== Rb97D Ribonucleoprotein RB97D, Drosophila melanogaster ==

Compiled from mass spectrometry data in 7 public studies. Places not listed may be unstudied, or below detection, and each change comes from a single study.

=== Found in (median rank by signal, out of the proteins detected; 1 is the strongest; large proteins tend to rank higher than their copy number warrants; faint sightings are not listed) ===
testis	no. 380 of 5700 (1 study)
prepupa	no. 1600 of 6900 (1 study)
S2R+ cells	no. 2800 of 4300 (1 study)
head	no. 3300 of 5800 (2 studies, 3300 to 3400)

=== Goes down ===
P. entomophila infection (16 h) vs uninfected, in dissected guts of adult male Drosophila melanogaster: 1.6× (n=5)
P. entomophila infection (16 h) vs uninfected, in dissected guts of adult female Drosophila melanogaster: 1.8× (n=5)
Lsp2 knockdown vs control, in Drosophila melanogaster prepupae: 2.1× (n=6)

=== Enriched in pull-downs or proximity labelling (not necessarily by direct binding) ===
UV crosslinked vs non-crosslinked, in oligo-dT polyA+ RNA pull-downs from Drosophila S2 cells: 6.8× (n=3)